Biotin synthase (bioB) in Bacillus subtilis [P53557]

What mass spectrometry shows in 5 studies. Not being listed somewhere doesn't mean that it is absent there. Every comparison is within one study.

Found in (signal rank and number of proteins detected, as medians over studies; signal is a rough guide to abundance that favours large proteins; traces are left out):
- pellicle biofilm | rank 220 of 2500 (1 study)
- cultured cells | rank 400 of 1600 (3 studies, 250 to 1100)

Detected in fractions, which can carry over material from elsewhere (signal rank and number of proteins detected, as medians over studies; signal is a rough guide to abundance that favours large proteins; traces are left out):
- cultured cells, cytosol | rank 250 of 1100 (1 study)

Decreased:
- cytosolic proteins of Bacillus subtilis 168 trp+ grown in Belitsky minimal medium; 1 mM diamide for 1 h vs untreated control: 1.6x (n=3)
- Bacillus subtilis PY79 wild-type cells; 3% ethanol (60 min) vs untreated: quantified only in WT untreated (n=3)
- pellicle biofilm of Bacillus subtilis NCIB 3610; 20 h vs 8 h of biofilm growth: 2.2x (n=3)
- pellicle biofilm of Bacillus subtilis NCIB 3610; 32 h vs 8 h of biofilm growth: 2.1x (n=3)